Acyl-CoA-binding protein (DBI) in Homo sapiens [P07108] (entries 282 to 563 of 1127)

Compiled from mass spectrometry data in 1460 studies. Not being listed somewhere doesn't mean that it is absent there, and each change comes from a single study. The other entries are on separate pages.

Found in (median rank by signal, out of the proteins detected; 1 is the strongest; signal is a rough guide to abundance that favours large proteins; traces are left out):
- inner foreskin [no. 200 of 580 (1 study)]
- exocrine pancreas [no. 630 of 5800 (2 studies, 500 to 760)]
- fibroblasts (Homo sapiens with human cytomegalovirus) [no. 670 of 6600 (1 study)]
- 3D intestinal model (Homo sapiens with Entamoeba histolytica) [no. 290 of 1200 (1 study)]
- RS4;11 cells [no. 640 of 5800 (1 study)]
- HaCaT cells [no. 530 of 3900 (7 studies, 270 to 1000)]
- seminal plasma [no. 100 of 140 (1 study)]
- pericytes [no. 680 of 6500 (1 study)]
- THP-1 cells (Homo sapiens with Semliki Forest virus) [no. 600 of 4900 (1 study)]
- PLB-985 cells [no. 660 of 5900 (1 study)]
- HUVEC [no. 630 of 5400 (6 studies, 280 to 2300)]
- retinal pigment epithelium [no. 720 of 7100 (1 study)]
- HEK293 Flp-In cells [no. 790 of 8400 (1 study)]
- UMRC-2 cells [no. 420 of 2400 (1 study)]
- PL-21 cells [no. 660 of 5700 (1 study)]
- aortic smooth muscle cells [no. 630 of 5300 (1 study)]
- SKM-1 cells [no. 680 of 6000 (1 study)]
- duodenum [no. 340 of 1500 (1 study)]
- SK-N-SH cells (Homo sapiens with Severe acute respiratory syndrome coronavirus 2) [no. 600 of 4600 (1 study)]
- RPE1 cells [no. 490 of 3000 (3 studies, 430 to 580)]
- lateral ganglionic eminence [no. 240 of 770 (1 study)]
- lung alveoli [no. 360 of 1700 (1 study)]
- kidney tubulointerstitium [no. 730 of 6800 (1 study)]
- heart left ventricle [no. 490 of 3100 (5 studies, 280 to 580)]
- KURAMOCHI cells [no. 640 of 5100 (1 study)]
- SK-HEP-1 cells [no. 540 of 3600 (1 study)]
- T-ALL cells [no. 620 of 4800 (2 studies, 580 to 660)]
- blastocyst [no. 680 of 5800 (1 study)]
- NCI-H660 cells [no. 870 of 9500 (1 study)]
- BEAS-2B cells [no. 450 of 2500 (3 studies, 310 to 640)]
- spinal cord [no. 260 of 820 (1 study)]
- synovial fibroblasts [no. 420 of 2200 (3 studies, 190 to 580)]
- LNCaP cells [no. 700 of 6000 (7 studies, 250 to 2700)]
- induced regulatory T cells [no. 540 of 3500 (1 study)]
- spleen [no. 520 of 3200 (1 study)]
- pancreatic tumor [no. 800 of 7600 (3 studies, 430 to 870)]
- colorectal tumor [no. 580 of 4000 (5 studies, 190 to 840)]
- ME-1 cells [no. 700 of 5800 (1 study)]
- SD-1 cells [no. 690 of 5700 (1 study)]
- outer foreskin [no. 230 of 600 (1 study)]
- germinal vesicle oocytes [no. 720 of 6000 (1 study)]
- CuFi-5 cells [no. 560 of 3700 (1 study)]
- activated CD4+ T cells [no. 540 of 3400 (1 study)]
- colon mucosa [no. 570 of 3700 (4 studies, 420 to 2100)]
- SUM159PT cells [no. 690 of 5500 (5 studies, 350 to 3300)]
- MOLT-4 cells [no. 730 of 6100 (1 study)]
- Huh7 cells (Homo sapiens with SARS coronavirus) [no. 750 of 6500 (1 study)]
- A375R cells [no. 700 of 5600 (1 study)]
- JeKo-1 cells [no. 690 of 5500 (1 study)]
- HepAD38 cells [no. 620 of 4400 (1 study)]
- OCI-AML3 cells [no. 620 of 4300 (3 studies, 420 to 760)]
- neutrophils [no. 500 of 2900 (5 studies, 140 to 850)]
- NT2-D1 cells [no. 650 of 4800 (1 study)]
- soleus muscle [no. 650 of 4700 (2 studies, 170 to 1100)]
- BT-20 cells [no. 740 of 6000 (2 studies, 32 to 1400)]
- bile duct [no. 650 of 4600 (1 study)]
- AML cells [no. 740 of 6000 (3 studies, 540 to 2900)]
- EOL-1 cells [no. 740 of 5900 (1 study)]
- cerebral organoids [no. 730 of 5700 (8 studies, middle half 450 to 820)]
- pluripotent stem cell-derived neurons [no. 620 of 4100 (1 study)]
- KG-1 cells [no. 750 of 6000 (1 study)]
- neuroblastoma cells [no. 510 of 2700 (2 studies, 360 to 660)]
- Panc-1 cells [no. 760 of 5900 (7 studies, 640 to 2200)]
- pelvis [no. 730 of 5400 (1 study)]
- A549 cells (Homo sapiens with Severe acute respiratory syndrome coronavirus 2) [no. 630 of 4100 (4 studies, 110 to 1600)]
- paraganglioma [no. 580 of 3500 (1 study)]
- left atrial appendage [no. 460 of 2200 (1 study)]
- MKL-1 cells (Homo sapiens with Merkel cell polyomavirus) [no. 620 of 3900 (1 study)]
- HK-2 cells (Homo sapiens with Severe acute respiratory syndrome coronavirus 2) [no. 660 of 4300 (1 study)]
- skin fibroblasts [no. 670 of 4400 (5 studies, 140 to 4200)]
- SKOV3-IP1 cells [no. 800 of 6300 (1 study)]
- striatum [no. 290 of 840 (1 study)]
- Panc 10.05 cells [no. 740 of 5500 (1 study)]
- RCC4 cells [no. 800 of 6300 (1 study)]
- BT-474 cells [no. 770 of 5800 (4 studies, 250 to 2900)]
- SiHa cells [no. 380 of 1400 (1 study)]
- MCF10A cells [no. 590 of 3400 (11 studies, middle half 450 to 1100)]
- esophageal epithelium [no. 510 of 2500 (1 study)]
- Huh7 cells (Homo sapiens with Severe acute respiratory syndrome coronavirus 2) [no. 780 of 5900 (2 studies, 680 to 880)]
- cerebrospinal fluid [no. 300 of 860 (18 studies, middle half 260 to 420)]
- MRC-5 cells (Homo sapiens with Simian adenovirus Y25 with Severe acute respiratory syndrome coronavirus 2) [no. 780 of 5900 (1 study)]
- pancreatic β-like cell spheroids [no. 500 of 2400 (1 study)]
- AC16 cells [no. 820 of 6500 (2 studies, 710 to 940)]
- HD-MB03 cells [no. 680 of 4300 (2 studies, 190 to 1200)]
- LS1034 cells [no. 920 of 7900 (1 study)]
- pancreatic neuroendocrine neoplasm [no. 860 of 7000 (1 study)]
- Calu-3 cells [no. 900 of 7400 (2 studies, 400 to 1400)]
- HMC3 cells [no. 940 of 8100 (2 studies, 360 to 1500)]
- BT-549 cells [no. 800 of 5900 (4 studies, 510 to 1800)]
- patient-derived tumoroids [no. 850 of 6600 (1 study)]
- U251 cells [no. 770 of 5400 (3 studies, 450 to 1300)]
- NCI-H929 cells [no. 970 of 8500 (1 study)]
- ileal surface epithelium [no. 340 of 1100 (1 study)]
- pluripotent stem cells [no. 800 of 5600 (1 study)]
- SK-MEL-239 cells [no. 720 of 4700 (1 study)]
- coronary artery endothelial cells [no. 660 of 3900 (4 studies, 620 to 1300)]
- Purkinje cells [no. 620 of 3400 (1 study)]
- skeletal muscle [no. 490 of 2100 (17 studies, middle half 280 to 610)]
- trigeminal ganglion [no. 510 of 2300 (1 study)]
- dermis [no. 450 of 1800 (2 studies, 260 to 630)]
- prostate tumor xenograft [no. 410 of 1500 (1 study)]
- internal thoracic artery endothelial cells [no. 580 of 3000 (1 study)]
- oral squamous cell carcinoma [no. 720 of 4600 (1 study)]
- HepaRG cells [no. 500 of 2200 (3 studies, 280 to 780)]
- A431/CCKBR cells [no. 630 of 3500 (1 study)]
- pancreatic stroma [no. 480 of 2000 (1 study)]
- Kasumi-1 cells [no. 720 of 4500 (3 studies, 690 to 820)]
- SIG-M5 cells [no. 820 of 5800 (1 study)]
- RD cells [no. 940 of 7700 (2 studies, 410 to 1500)]
- meibomian gland carcinoma cells [no. 660 of 3800 (1 study)]
- adrenal medulla [no. 530 of 2400 (1 study)]
- T cells [no. 630 of 3300 (4 studies, 320 to 990)]
- SiHa cells (Homo sapiens with Human papillomavirus type 16) [no. 680 of 3900 (1 study)]
- PNT1A cells [no. 790 of 5300 (1 study)]
- Hs68 cells [no. 370 of 1200 (1 study)]
- right ventricle myocardium [no. 560 of 2600 (1 study)]
- LPS141 cells [no. 900 of 6600 (1 study)]
- A2780 cells [no. 860 of 6100 (4 studies, 470 to 1000)]
- HEK293 cells [no. 860 of 6100 (41 studies, middle half 500 to 1500)]
- urinary bladder [no. 750 of 4600 (1 study)]
- hepatic progenitor cells [no. 640 of 3400 (1 study)]
- MIA PaCa-2 cells [no. 830 of 5600 (10 studies, middle half 360 to 1300)]
- 293T cells [no. 810 of 5400 (2 studies, 400 to 1200)]
- pancreas [no. 670 of 3600 (6 studies, 280 to 1700)]
- HUVEC-CS cells [no. 860 of 5900 (1 study)]
- A375 cells [no. 850 of 5800 (15 studies, middle half 530 to 990)]
- epiretinal membrane [no. 380 of 1200 (1 study)]
- pancreatic stellate cells [no. 590 of 2800 (2 studies, 500 to 680)]
- frontal cortex [no. 670 of 3500 (6 studies, 67 to 1800)]
- SK-N-BE(2) cells (Homo sapiens with Human alphaherpesvirus 3) [no. 850 of 5600 (1 study)]
- gingival fibroblasts (Homo sapiens with Human alphaherpesvirus 1) [no. 820 of 5200 (1 study)]
- Calu-3 cells (Homo sapiens with Severe acute respiratory syndrome coronavirus 2) [no. 980 of 7400 (4 studies, 370 to 1900)]
- follicular fluid [no. 360 of 980 (1 study)]
- T47D cells [no. 740 of 4300 (8 studies, middle half 300 to 1500)]
- HEK293T cells [no. 840 of 5500 (38 studies, middle half 500 to 1300)]
- KG-1a cells [no. 880 of 6000 (1 study)]
- lymph node perfusate [no. 440 of 1500 (1 study)]
- liver metastasis [no. 970 of 7000 (1 study)]
- esophagus [no. 730 of 4000 (4 studies, 480 to 930)]
- OV231 cells [no. 980 of 7200 (1 study)]
- cortical organoids [no. 810 of 4900 (4 studies, 300 to 2600)]
- KARPAS-45 cells [no. 680 of 3400 (1 study)]
- D283 Med cells [no. 1100 of 9600 (1 study)]
- T24 cells [no. 890 of 5700 (3 studies, 580 to 1300)]
- MDA-MB-231 cells [no. 750 of 4000 (29 studies, middle half 600 to 2000)]
- saliva (microbial community with Homo sapiens) [no. 400 of 1100 (1 study)]
- pancreatic duct-like organoids [no. 850 of 5200 (2 studies, 560 to 1100)]
- VCaP cells [no. 940 of 6300 (2 studies, 680 to 1200)]
- SH-SY5Y cells [no. 1000 of 7100 (14 studies, middle half 680 to 1600)]
- MRC-5 cells [no. 710 of 3500 (3 studies, 610 to 740)]
- tumor pericytes [no. 900 of 5600 (1 study)]
- enteroids [no. 960 of 6300 (1 study)]
- BJ-5ta cells [no. 960 of 6400 (1 study)]
- H1792 cells [no. 650 of 2900 (1 study)]
- AsPC-1 cells [no. 760 of 4000 (3 studies, 340 to 1200)]
- HCT116 cells [no. 880 of 5300 (31 studies, middle half 550 to 1600)]
- myocardium [no. 640 of 2800 (1 study)]
- VL-17A cells [no. 950 of 6100 (1 study)]
- SET-2 cells [no. 930 of 5900 (1 study)]
- fibroblasts (Homo sapiens with Murine respirovirus) [no. 1000 of 7300 (1 study)]
- SK-OV-3 cells [no. 760 of 3900 (5 studies, 490 to 2800)]
- ES-2 cells [no. 850 of 4800 (1 study)]
- retina [no. 780 of 4100 (2 studies, 220 to 1300)]
- kidney [no. 680 of 3100 (8 studies, middle half 550 to 840)]
- SW1463 cells [no. 1100 of 8600 (1 study)]
- meninges [no. 640 of 2800 (2 studies, 520 to 770)]
- 92-1 cells [no. 670 of 2900 (1 study)]
- tumor-associated macrophages [no. 840 of 4700 (2 studies, 390 to 1300)]
- prostate tumor orthograft (Homo sapiens with Mus musculus) [no. 670 of 3000 (1 study)]
- intestine [no. 600 of 2400 (2 studies, 55 to 1200)]
- colon [no. 740 of 3500 (8 studies, middle half 600 to 930)]
- 1321N1 cells [no. 1300 of 11000 (1 study)]
- PSN1 cells [no. 1200 of 8900 (1 study)]
- inner limiting membrane [no. 320 of 670 (1 study)]
- induced pluripotent stem cells [no. 1100 of 7200 (17 studies, middle half 720 to 1700)]
- macrophages [no. 790 of 3900 (1 study)]
- medulla-derived Silk-Ovarioids [no. 300 of 580 (1 study)]
- HaCaT cells (Homo sapiens with Human alphaherpesvirus 1) [no. 960 of 5800 (1 study)]
- DKFZ-BT40 cells [no. 950 of 5600 (1 study)]
- amniotic fluid cells [no. 530 of 1800 (3 studies, 480 to 850)]
- mature scar [no. 480 of 1400 (1 study)]
- iPSC-derived podocytes [no. 740 of 3400 (1 study)]
- SGBS preadipocytes [no. 650 of 2600 (1 study)]
- AMO-1 cells [no. 810 of 3900 (2 studies, 51 to 1600)]
- skin tumor [no. 760 of 3500 (2 studies, 220 to 1300)]
- choroid plexus organoids [no. 1000 of 6300 (1 study)]
- heart [no. 680 of 2800 (5 studies, 280 to 870)]
- CD4+CCR6+ T cells [no. 910 of 5000 (1 study)]
- subplate [no. 370 of 830 (1 study)]
- OCI-Ly1 cells [no. 1200 of 7900 (1 study)]
- myoblasts (Homo sapiens with Zika virus) [no. 740 of 3300 (1 study)]
- NIH:OVCAR-3 cells [no. 910 of 4900 (1 study)]
- HCA2 fibroblasts [no. 580 of 2000 (1 study)]
- TEX cells [no. 1100 of 6800 (1 study)]
- PEO1 cells [no. 1000 of 6300 (1 study)]
- GSC456 glioblastoma stem cells [no. 1100 of 7000 (1 study)]
- nasal secretions [no. 490 of 1400 (1 study)]
- HEL92.1.7 cells [no. 1000 of 5800 (1 study)]
- OKF6/TERT1 cells [no. 850 of 4100 (1 study)]
- myoblasts [no. 780 of 3400 (1 study)]
- prefrontal cortex [no. 540 of 1600 (3 studies, 41 to 870)]
- breast tumor [no. 820 of 3700 (8 studies, middle half 560 to 960)]
- mesangial cells [no. 1100 of 6800 (1 study)]
- sonicate fluid [no. 590 of 1900 (2 studies, 160 to 1000)]
- ascending colon [no. 650 of 2300 (1 study)]
- lens [no. 430 of 980 (1 study)]
- HEK293A cells [no. 910 of 4400 (1 study)]
- olfactory bulb [no. 760 of 3000 (2 studies, 380 to 1100)]
- RMG-1 cells [no. 700 of 2500 (1 study)]
- HFFF-TERT fibroblasts [no. 1100 of 6900 (2 studies, 680 to 1600)]
- induced neurons [no. 1100 of 6700 (4 studies, 840 to 2300)]
- colon organoids [no. 800 of 3300 (3 studies, 110 to 1400)]
- urine [no. 540 of 1500 (7 studies, 260 to 740)]
- white blood cells [no. 640 of 2100 (2 studies, 250 to 1000)]
- IMR-90 cells [no. 1200 of 7500 (1 study)]
- exocrine pancreas parenchyma [no. 690 of 2500 (1 study)]
- left ventricle myocardium [no. 580 of 1700 (2 studies, 93 to 1100)]
- 293T cells (Homo sapiens with Severe acute respiratory syndrome coronavirus 2) [no. 1200 of 7600 (1 study)]
- hippocampal graft (Homo sapiens with Mus musculus) [no. 1200 of 7600 (1 study)]
- transplanted colon organoids [no. 960 of 4700 (1 study)]
- cerebellar white matter [no. 420 of 890 (1 study)]
- cortex-derived Silk-Ovarioids [no. 340 of 580 (1 study)]
- triple-negative breast cancer cells [no. 670 of 2300 (1 study)]
- mitral valve [no. 770 of 3000 (1 study)]
- Capan-2 cells [no. 850 of 3600 (2 studies, 290 to 1400)]
- bone marrow mesenchymal stromal cells [no. 1100 of 5800 (1 study)]
- iPSC-derived astrocytes (Homo sapiens with JC polyomavirus) [no. 1200 of 7600 (1 study)]
- WPMY-1 cells [no. 790 of 3100 (1 study)]
- trophoblast stem cells [no. 1000 of 5200 (2 studies, 660 to 1400)]
- ovarian tumor [no. 1200 of 7300 (3 studies, 230 to 1800)]
- UM-UC-3 cells [no. 1000 of 5200 (1 study)]
- NALM-6 cells [no. 1300 of 8100 (1 study)]
- skeletal muscle myotubes [no. 850 of 3400 (2 studies, 780 to 920)]
- small airway [no. 750 of 2600 (1 study)]
- 2102Ep cells [no. 820 of 3200 (1 study)]
- urothelial tumor cells [no. 890 of 3700 (1 study)]
- THP-1 macrophages (Homo sapiens with Vaccinia virus) [no. 1200 of 7200 (1 study)]
- SK-N-SH cells (Homo sapiens with West Nile virus) [no. 830 of 3200 (1 study)]
- HFFF-TERT fibroblasts (Homo sapiens with Vaccinia virus) [no. 1200 of 6900 (2 studies, 740 to 1700)]
- cancer-associated fibroblasts [no. 1200 of 6700 (2 studies, 1100 to 1300)]
- mural thrombus [no. 620 of 1700 (1 study)]
- epidermis [no. 640 of 1900 (3 studies, 620 to 920)]
- meningioma [no. 600 of 1600 (2 studies, 560 to 630)]
- DKFZ-BT66 cells [no. 1100 of 5700 (1 study)]
- MNT-1 cells [no. 1100 of 5800 (2 studies, 140 to 2100)]
- coronary artery [no. 450 of 880 (1 study)]
- nasal mucosa [no. 740 of 2400 (2 studies, 340 to 1100)]
- embryonic stem cells [no. 1300 of 7100 (6 studies, 240 to 1900)]
- dermal microvascular endothelial cells [no. 1200 of 6700 (2 studies, 320 to 2200)]
- temporal lobe [no. 940 of 3800 (1 study)]
- honeycomb cyst airway [no. 910 of 3500 (1 study)]
- LUHMES cells [no. 1000 of 4700 (2 studies, 610 to 1500)]
- glioblastoma stem cells [no. 900 of 3400 (1 study)]
- pancreatic ductal adenocarcinoma cells [no. 590 of 1400 (1 study)]
- occipital cortex [no. 960 of 3800 (1 study)]
- prostate cancer cells [no. 1300 of 7100 (3 studies, 1100 to 3100)]
- aqueous humor [no. 440 of 780 (5 studies, 330 to 640)]
- RKO cells [no. 1200 of 5900 (7 studies, 440 to 3800)]
- cytotrophoblast progenitor cells [no. 850 of 2900 (1 study)]
- prostate [no. 790 of 2500 (3 studies, 450 to 870)]
- NCI-H292 cells [no. 710 of 2000 (1 study)]
- colon submucosa/wall [no. 870 of 3000 (1 study)]
- A549 cells (Homo sapiens with Simian adenovirus Y25 with Severe acute respiratory syndrome coronavirus 2) [no. 1300 of 6400 (1 study)]
- SK-MEL-28 cells [no. 1300 of 7000 (2 studies, 750 to 1900)]
- fibroblastic foci [no. 710 of 2000 (2 studies, 400 to 1000)]
- urothelial tumoroids [no. 990 of 3800 (1 study)]
- endometrium [no. 1000 of 4000 (1 study)]
- cultured cancer cells [no. 1500 of 8300 (1 study)]
- Huh1 cells [no. 1200 of 5900 (2 studies, 620 to 1800)]
- fibroblasts [no. 1200 of 5700 (6 studies, 1000 to 2500)]
- ovarian clear cell carcinoma cells [no. 1300 of 6100 (1 study)]
- intestinal epithelial cell monolayers [no. 1200 of 5500 (1 study)]
- NCM460 cells [no. 600 of 1300 (1 study)]
- H441 cells [no. 1400 of 7600 (3 studies, 720 to 2000)]
- HFFF2 cells (Homo sapiens with Human betaherpesvirus 5) [no. 1300 of 6800 (1 study)]
- HT-1080 cells [no. 1300 of 6600 (4 studies, 160 to 3000)]
- ovary [no. 980 of 3600 (2 studies, 700 to 1300)]
- hepatocyte-like cells [no. 940 of 3300 (1 study)]
- T2 cells [no. 1100 of 4700 (1 study)]
- SK-N-SH cells (Homo sapiens with Japanese encephalitis virus) [no. 930 of 3200 (1 study)]
- kidney organoids [no. 1000 of 3800 (2 studies, 290 to 1800)]
- testicular peritubular cells [no. 840 of 2600 (2 studies, 290 to 1400)]